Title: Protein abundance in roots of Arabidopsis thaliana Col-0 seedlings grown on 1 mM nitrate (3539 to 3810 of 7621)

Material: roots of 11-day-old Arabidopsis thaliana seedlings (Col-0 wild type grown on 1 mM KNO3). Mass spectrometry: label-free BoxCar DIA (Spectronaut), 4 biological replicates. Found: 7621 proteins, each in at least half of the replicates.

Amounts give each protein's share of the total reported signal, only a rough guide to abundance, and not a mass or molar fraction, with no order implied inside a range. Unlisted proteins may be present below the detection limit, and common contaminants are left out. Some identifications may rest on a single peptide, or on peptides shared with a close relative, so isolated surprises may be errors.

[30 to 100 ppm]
Aladin (AAAS) [Q8GWR1]
Actin-depolymerizing factor 8 (ADF8) [Q570Y6]
AIG2-like protein C (AIG2LC) [A2RVS4]
Metacaspase-4 (AMC4) [O64517]
Allene oxide cyclase 3, chloroplastic (AOC3) [Q9LS01]
Pumilio homolog 1 (APUM1) [Q9ZW07]
Ankyrin repeat family protein (At1g04780) [AT1G04780]
Acyl-CoA N-acyltransferase with RING/FYVE/PHD-type zinc finger protein (At1g05380) [AT1G05380]
U2 small nuclear ribonucleoprotein B'' 2 (At1g06960) [Q8H1S6]
S-adenosyl-L-methionine-dependent methyltransferases superfamily protein (At1g08125) [AT1G08125]
G-type lectin S-receptor-like serine/threonine-protein kinase At1g11300 (At1g11300) [Q9SXB4]
ARM repeat superfamily protein (At1g13160) [AT1G13160]
Uncharacterized protein At1g15400 (At1g15400) [Q9XI29]
Major facilitator superfamily protein (AT1G18000)
3-oxo-5-alpha-steroid 4-dehydrogenase (DUF1295) (At1g18180) [AT1G18180]
Putative methyltransferase At1g22800, mitochondrial (At1g22800) [O80543]
Ribosomal L32p protein family (At1g26740) [AT1G26740]
(thale cress) hypothetical protein (At1g54120) [AT1G54120]
Late embryogenesis abundant (LEA) hydroxyproline-rich glycoprotein family (At1g54540) [AT1G54540]
ZCW7 (At1g59600) [AT1G59600]
ran guanine nucleotide release factor%2C putative (Mog1/PsbP/DUF1795-like photosystem II reaction center PsbP family protein) (At1g69680) [AT1G69680]
ADP-glucose pyrophosphorylase family protein (AT1G74910)
EP1-like glycoprotein 2 (At1g78830) [Q9ZVA2]
ubiquitin-associated (UBA)/TS-N domain-containing protein (At2g12550) [AT2G12550]
SWIB/MDM2 domain superfamily protein (At2g14880) [AT2G14880]
SKU5 similar 16 (AT2G23630)
Uncharacterized methyltransferase At2g41040, chloroplastic (At2g41040) [Q0WPT7]
Probable methyltransferase PMT16 (At2g45750) [O80844]
DNAJ heat shock family protein (At3g08910) [AT3G08910]
Ribosomal protein S5/Elongation factor G/III/V family protein (AT3G12915)
GDSL esterase/lipase At3g14220 (At3g14220) [Q9LJP2]
Putative eukaryotic LigT (At3g16230) [AT3G16230]
Dihydroxyacetone kinase (At3g17770) [AT3G17770]
Octicosapeptide/Phox/Bem1p family protein (At3g18230) [AT3G18230]
Beta-glucosidase%2C GBA2 type family protein (At3g24180) [AT3G24180]
hydrolases%2C acting on ester bond (At3g27325) [AT3G27325]
Sucrase/ferredoxin-like family protein (At3g27570) [AT3G27570]
protein-tyrosine phosphatase (At3g44620) [AT3G44620]
kinase-like protein (At3g46280) [AT3G46280]
Nascent polypeptide-associated complex subunit alpha-like protein 2 (At3g49470) [Q94JX9]
alpha/beta-Hydrolases superfamily protein (At3g51000) [AT3G51000]
Haloacid dehalogenase-like hydrolase (HAD) superfamily protein (At3g55960) [AT3G55960]
Eukaryotic aspartyl protease family protein (At3g59080) [AT3G59080]
hypothetical protein (AT4G16060)
Ankyrin repeat family protein (At4g19150) [AT4G19150]
Glycosyl hydrolase family protein with chitinase insertion domain-containing protein (At4g19720) [AT4G19720]
proline-rich spliceosome-associated (PSP) family protein (At4g21660) [AT4G21660]
Protein kinase superfamily protein (At4g31170) [AT4G31170]
Probable diphthine methyl ester synthase (At4g31790) [O81769]
BRISC/BRCA1-A complex protein (At4g32960) [AT4G32960]
SKU5 similar 15 (AT4G37160)
PLC-like phosphodiesterases superfamily protein (At4g38690) [AT4G38690]
Probable methyltransferase PMT7 (At5g04060) [Q9LZA4]
THUMP domain-containing protein (At5g12410) [AT5G12410]
aluminum induced protein with YGL and LRDR motifs (At5g19140) [AT5G19140]
Plant L-ascorbate oxidase (At5g21105) [AT5G21105]
alpha/beta-Hydrolases superfamily protein (At5g25770) [AT5G25770]
Tetratricopeptide repeat (TPR)-like superfamily protein (AT5G35430)
transmembrane protein%2C putative (DUF594) (AT5G45470)
Uncharacterized protein At5g46230 (At5g46230) [AT5G46230]
GTP-binding protein 1 (AT5G52210)
GDSL esterase/lipase At5g55050 (At5g55050) [Q9FIA1]
Thioredoxin superfamily protein (At5g57230) [AT5G57230]
DNA polymerase V family (AT5G64420)
Galactose mutarotase-like superfamily protein (At5g66530) [AT5G66530]
Ribosomal protein L25/Gln-tRNA synthetase%2C anti-codon-binding domain-containing protein (AT5G66860)
NADPH-dependent diflavin oxidoreductase 1 (ATR3) [Q6NPS8]
Embryo-specific protein ATS3B (ATS3B) [Q6NPM5]
BAG family molecular chaperone regulator 3 (BAG3) [Q9LYP4]
Beta-amylase 1, chloroplastic (BAM1) [Q9LIR6]
Sodium/pyruvate cotransporter BASS2, chloroplastic (BASS2) [Q1EBV7]
Serine/threonine-protein phosphatase BSL2 (BSL2) [Q9SJF0]
Calcineurin-binding protein 1 (CABIN1) [F4JV59]
Casparian strip membrane protein 2 (CASP2) [Q9CAX3]
Cationic amino acid transporter 4, vacuolar (CAT4) [Q8W4K3]
Cytochrome b5 isoform A (CB5-A) [Q9FDW8]
CBS domain-containing protein CBSCBSPB3 (CBSCBSPB3) [Q9LF97]
Copper transport protein CCH (CCH) [O82089]
Endoglucanase 3 (CEL5) [Q2V4L8]
Protein CENTRORADIALIS-like (CEN) [Q9ZNV5]
Putative chloride channel-like protein CLC-g (CLC-G) [P60300]
Probable calcium-binding protein CML27 (CML27) [Q9LE22]
Probable calcium-binding protein CML48 (CML48) [Q9ZQH1]
Calcium-dependent protein kinase 21 (CPK21) [Q9ZSA2]
Calcium-dependent protein kinase 4 (CPK4) [Q38869]
Protein CROWDED NUCLEI 4 (CRWN4) [Q9FLH0]
Cryptochrome DASH, chloroplastic/mitochondrial (CRYD) [Q84KJ5]
COP9 signalosome complex subunit 7 (CSN7) [Q94JU3]
Splicing factor Cactin (CTN) [F4I2J8]
Cullin-3A (CUL3A) [Q9ZVH4]
Peptidyl-prolyl cis-trans isomerase CYP22 (CYP22) [Q9ZVJ4]
Cytochrome P450 71B26 (CYP71B26) [Q9LTL0]
Protein DEFECTIVE IN EXINE FORMATION 1 (DEX1) [F4IYM4]
Protein DJ-1 homolog B (DJ1B) [Q9MAH3]
Calcium-transporting ATPase 2, endoplasmic reticulum-type (ECA2) [O23087]
YTH domain-containing protein ECT2 (ECT2) [Q9LJE5]
Sugar transporter ERD6 (ERD6) [O04036]
Exocyst complex component EXO70B1 (EXO70B1) [Q9FGH9]
Flowering time control protein FY (FY) [Q6NLV4]
Probable gamma-glutamyl hydrolase 3 (GGH3) [Q9ZV85]
Germin-like protein subfamily 2 member 4 (GLP10) [Q9M263]
Alpha-mannosidase 2 (GMII) [Q9LFR0]
GCN5-related N-acetyltransferase 8 (GNAT8) [Q9ZV06]
(DL)-glycerol-3-phosphatase 2 (GPP2) [Q8VZP1]
Pentatricopeptide repeat-containing protein At1g10270 (GRP23) [Q9SY69]
Glutathione S-transferase L1 (GSTL1) [Q6NLB0]
Glutathione S-transferase U14 (GSTU14) [Q9FUT1]
Alpha-glucan water dikinase 1, chloroplastic (GWD1) [Q9SAC6]
Bifunctional adenosine 5'-phosphosulfate phosphorylase/adenylylsulfatase HINT4 (HINT4) [Q84VV6]
HIPL2 protein (HIPL2) [Q94F08]
Histidinol dehydrogenase, chloroplastic (HISN8) [Q9C5U8]
Hydroxyproline O-arabinosyltransferase 1 (HPAT1) [Q8W4E6]
Stress-response A/B barrel domain-containing protein HS1 (HS1) [Q9LUV2]
Protein HASTY 1 (HST1) [Q0WP44]
IQ domain-containing protein IQM4 (IQM4) [O64851]
Transcriptional elongation regulator MINIYO (IYO) [Q8GYU3]
SNF1-related protein kinase catalytic subunit alpha KIN10 (KIN10) [Q38997]
Kinesin-like protein KIN-13A (KIN13A) [Q940B8]
Kinesin-like protein KIN-13B (KIN13B) [Q940Y8]
Vacuole membrane protein KMS1 (KMS1) [Q5XF36]
Long chain acyl-CoA synthetase 2 (LACS2) [Q9XIA9]
Protein MAEA homolog (MAEA) [Q9M2V9]
Protein METHYLENE BLUE SENSITIVITY 2 (MBS2) [Q9FFD8]
Molybdate transporter 2 (MOT2) [Q0WP36]
Peptide methionine sulfoxide reductase A3 (MSRA3) [Q9LY14]
Protein NCA1 (NCA1) [Q9M2V1]
Purine-uracil permease NCS1 (NCS1) [Q9LZD0]
Guanine nucleotide-binding protein-like NSN1 (NSN1) [Q9M8Z5]
Nuclear pore complex protein NUP96 (NUP96) [Q8LLD0]
O-fucosyltransferase 27 (OFUT27) [Q8GZ81]
Outer envelope protein 64, mitochondrial (OM64) [F4KCL7]
OVARIAN TUMOR DOMAIN-containing deubiquitinating enzyme 2 (OTU2) [Q9LPT6]
Phosphatidate phosphatase PAH2 (PAH2) [Q9FMN2]
Purple acid phosphatase 7 (PAP7) [Q8S341]
Probable serine/threonine-protein kinase PBL11 (PBL11) [P43293]
Protein PHOX4 (PHOX4) [F4JTI1]
Pectinesterase 2 (PME2) [Q42534]
Protein phosphatase 2C 32 (POL) [Q8RWN7]
16 kDa phloem protein 2 (PP16-2) [Q9C8S6]
Phosphoenolpyruvate carboxylase 2 (PPC2) [Q5GM68]
Phosphopantothenate--cysteine ligase 1 (PPCS1) [Q8GXR5]
Ribose-phosphate pyrophosphokinase 4 (PRS4) [Q680A5]
Phosphoribosylamine--glycine ligase, chloroplastic (PUR2) [P52420]
Small ribosomal subunit protein mS86 (RBG6) [Q9FZ84]
RNA-directed DNA methylation 4 (RDM4) [Q8GYP3]
Protein RETICULATA-RELATED 1, chloroplastic (RER1) [Q9FGP9]
RGS1-HXK1-interacting protein 1 (RHIP1) [Q84K90]
U1 small nuclear ribonucleoprotein 70 kDa (RNU1) [Q42404]
Large ribosomal subunit protein bL21m (RPL21M) [Q8L9A0]
Large ribosomal subunit protein uL30z (RPL7A) [Q9SAI5]
Large ribosomal subunit protein P2z (RPP2A) [P51407]
Small ribosomal subunit protein bS1c (RPS1) [Q93VC7]
Small ribosomal subunit protein uS7m (RPS7) [P92557]
Serine/arginine-rich splicing factor RSZ22A (RSZ22A) [Q9SJA6]
SUMO-activating enzyme subunit 1A (SAE1A) [Q8VY78]
Serine carboxypeptidase-like 46 (SCPL46) [Q8VY01]
Serrate RNA effector molecule (SE) [Q9ZVD0]
Berberine bridge enzyme-like 1 (SEC1A) [Q9LPC3]
Transcriptional corepressor SEUSS (SEU) [Q8W234]
Protein SHOOT GRAVITROPISM 6 (SGR6) [F4IP13]
SH3 domain-containing protein 3 (SH3P3) [Q8L7W0]
Sorting nexin 2B (SNX2B) [B9DFS6]
Signal peptide peptidase-like 3 (SPPL3) [Q4V3B8]
Transcription elongation factor SPT6 homolog (SPT6) [A8MS85]
Protein STRICTOSIDINE SYNTHASE-LIKE 3 (SSL3) [Q8VWF6]
FACT complex subunit SSRP1 (SSRP1) [Q05153]
Probable glycosyltransferase STELLO1 (STL1) [O22943]
Sugar transport protein 4 (STP4) [Q39228]
Tryptophan aminotransferase-related protein 3 (TAR3) [Q9FE98]
Tetraspanin-7 (TET7) [Q9SUD4]
THO complex subunit 1 (THO1) [Q93VM9]
Protein TIC 22-like, chloroplastic (TIC22L) [F4J469]
Eukaryotic initiation factor 4A-3 (TIF4A-3) [Q9CAI7]
Topless-related protein 4 (TPR4) [Q27GK7]
Tryptophan synthase beta chain 1, chloroplastic (TSB1) [P14671]
Uclacyanin-3 (UCC3) [Q96316]
UDP-glucose 4-epimerase 4 (UGE4) [Q9C7W7]
UDP-glycosyltransferase 76E4 (UGT76E4) [Q9STE3]
Regulator of nonsense transcripts 1 homolog (UPF1) [Q9FJR0]
V-type proton ATPase subunit B2 (VHA-B2) [Q9SZN1]
Myosin-1 (VIII-1) [Q9LHE9]

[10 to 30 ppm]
ABC transporter B family member 20 (ABCB20) [Q9M3B9]
AT-rich interactive domain-containing protein 5 (ARID5) [Q0WNR6]
SGS domain-containing protein (At1g30070) [AT1G30070]
electron transporter%2C putative (DUF179) (At1g33780) [AT1G33780]
Protein kinase superfamily protein (AT1G53165)
Probable LRR receptor-like serine/threonine-protein kinase At1g53440 (At1g53440) [C0LGG9]
transmembrane protein (At1g53610) [AT1G53610]
hydroxyproline-rich glycoprotein family protein (At1g53645) [AT1G53645]
Phosphoglycerate mutase-like protein 2 (At1g58280) [F4IBB2]
testis-expressed sequence 2-like protein (DUF2404) (At1g73200) [AT1G73200]
calcium ion-binding protein (AT2G04280)
Splicing factor%2C CC1-like protein (At2g16940) [AT2G16940]
Mitochondrial ATP synthase subunit G protein (At2g19680) [AT2G19680]
RING/U-box protein with C6HC-type zinc finger (AT2G26135)
Cwf18 pre-mRNA splicing factor (At3g05070) [AT3G05070]
Ribosomal protein L12/ ATP-dependent Clp protease adaptor protein ClpS family protein (At3g06040) [AT3G06040]
CASP-like protein 1D2 (At3g06390) [Q9SQU2]
binding protein (AT3G06670)
NADH dehydrogenase [ubiquinone] 1 alpha subcomplex subunit 1 (At3g08610) [Q9C9Z5]
Cleavage and polyadenylation specificity factor (CPSF) A subunit protein (At3g11960) [AT3G11960]
ARM repeat superfamily protein (At3g20170) [AT3G20170]
Glycosyl hydrolase family protein (At3g47000) [AT3G47000]
Galactose mutarotase-like superfamily protein (AT3G47800)
alpha/beta-Hydrolases superfamily protein (At3g48410) [AT3G48410]
Metal-dependent protein hydrolase (At3g49320) [AT3G49320]
NAD(P)-binding Rossmann-fold superfamily protein (At4g23420) [AT4G23420]
glycine-rich protein (At4g32920) [AT4G32920]
Bifunctional inhibitor/lipid-transfer protein/seed storage 2S albumin superfamily protein (At5g05960) [AT5G05960]
SWI/SNF complex component SNF12 homolog (At5g14170) [Q9FMT4]
Probable receptor-like protein kinase At5g24010 (At5g24010) [Q9FLW0]
Mitochondrial inner membrane translocase complex%2C subunit Tim44-related protein (At5g27395) [AT5G27395]
transmembrane protein%2C putative (DUF594) (AT5G45480)
Sec14p-like phosphatidylinositol transfer family protein (At5g47730) [AT5G47730]
stress response NST1-like protein (At5g49210) [AT5G49210]
UPF0235 protein At5g63440 (At5g63440) [Q8GWQ6]
transcription initiation factor TFIID subunit (At5g65540) [AT5G65540]
2-oxoglutarate dehydrogenase%2C E1 component (At5g65750) [AT5G65750]
Autophagy-related protein 13a (ATG13A) [Q9SCK0]
Beta-galactosidase 4 (BGAL4) [Q9SCV8]
Mitotic checkpoint protein BUB3.1 (BUB3.1) [Q9LJN8]
DUF21 domain-containing protein At4g14230 (CBSDUF2) [Q4V3C7]
Chaperone protein ClpB4, mitochondrial (CLPB4) [Q8VYJ7]
ATP-dependent Clp protease proteolytic subunit 2, mitochondrial (CLPP2) [Q9FN42]
Cullin-4 (CUL4) [Q8LGH4]
Cytochrome P450 71A27 (CYP71A27) [O65438]
Cytochrome P450 71B2 (CYP71B2) [O65788]
Mannose-1-phosphate guanylyltransferase 1 (CYT1) [O22287]
4-hydroxy-tetrahydrodipicolinate reductase 2, chloroplastic (DAPB2) [Q8LB01]
Diacylglycerol O-acyltransferase 2 (DGAT2) [Q9ASU1]
Eukaryotic translation initiation factor isoform 4G-2 (EIF(ISO)4G2) [O82233]
Eukaryotic translation initiation factor 4G (EIF4G) [Q76E23]
Delta(12)-fatty-acid desaturase (FAD2) [P46313]
Protein FIP2 (FIP2) [O23550]
Probable galacturonosyltransferase 13 (GAUT13) [Q0WV13]
Galacturonosyltransferase 8 (GAUT8) [Q9LSG3]
Putative UDP-glucuronate:xylan alpha-glucuronosyltransferase 3 (GUX3) [Q8W4A7]
High mobility group B protein 4 (HMGB4) [Q42344]
3-isopropylmalate dehydrogenase 2, chloroplastic (IMDH2) [P93832]
Probable inositol 3-phosphate synthase isozyme 3 (IPS3) [Q9LX12]
Arginine-specific demethylase JMJ22 (JMJ22) [Q67XX3]
Homeobox protein knotted-1-like 3 (KNAT3) [P48000]
Probable glutamate carboxypeptidase LAMP1 (LAMP1) [Q7Y228]
Mediator of RNA polymerase II transcription subunit 23 (MED23) [F4I4P3]
Protein MANNAN SYNTHESIS-RELATED 2 (MSR2) [Q0WPA5]
NADH-ubiquinone oxidoreductase chain 4 (ND4) [P93313]
Phosphoethanolamine N-methyltransferase 3 (NMT3) [Q9C6B9]
Protein NRT1/ PTR FAMILY 8.1 (NPF8.1) [Q9M390]
Nuclear pore complex protein NUP98A (NUP98A) [Q8RY25]
Probable prolyl 4-hydroxylase 10 (P4H10) [F4JZ24]
Purple acid phosphatase 15 (PAP15) [Q9SFU3]
Peroxidase 42 (PER42) [Q9SB81]
SEC12-like protein 1 (PHF1) [Q8GYE0]
Phytochrome B (PHYB) [P14713]
Proline iminopeptidase (PIP) [P93732]
Phosphoinositide phospholipase C 9 (PLC9) [Q6NMA7]
Probable protein arginine N-methyltransferase 3 (PRMT3) [Q0WVD6]
Ras-related protein RABD2b (RABD2B) [Q9FPJ4]
Ubiquitin receptor RAD23c (RAD23C) [Q84L31]
Ran-binding protein 1 homolog b (RANBP1B) [Q8RWG8]
Ribonucleoside-diphosphate reductase large subunit (RNR1) [Q9SJ20]
Large ribosomal subunit protein eL42z/eL42y (RPL36AA) [O23290]
Serine/arginine-rich splicing factor RSZ22 (RSZ22) [O81126]
Succinate dehydrogenase subunit 7B, mitochondrial (SDH7B) [Q3E870]
Short-chain dehydrogenase reductase 3b (SDR3b) [Q94K41]
Structural maintenance of chromosomes protein 1 (SMC1) [Q6Q1P4]
SWI/SNF complex subunit SWI3A (SWI3A) [Q8W475]
Aquaporin TIP2-3 (TIP2-3) [Q9FGL2]
Receptor-like kinase TMK3 (TMK3) [Q9SIT1]
Vacuolar sorting protein 18 (VPS18) [F4IDS7]
Vacuolar protein sorting-associated protein 26B (VPS26B) [Q9T091]
Xylulose kinase 2 (XK2) [Q949W8]